## CTHT_0060860 – Putative transcription elongation factor in Chaetomium thermophilum

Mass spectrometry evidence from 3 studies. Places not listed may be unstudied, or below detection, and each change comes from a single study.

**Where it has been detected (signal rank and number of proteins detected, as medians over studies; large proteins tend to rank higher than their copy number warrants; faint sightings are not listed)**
  mycelium: #630 of 3700 (1 study)
  cultured cells: #900 of 5000 (1 study)

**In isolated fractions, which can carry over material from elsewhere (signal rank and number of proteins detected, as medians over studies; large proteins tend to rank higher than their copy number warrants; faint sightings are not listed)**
  cultured cells, high-molecular-weight SEC fractions: #720 of 3000 (1 study)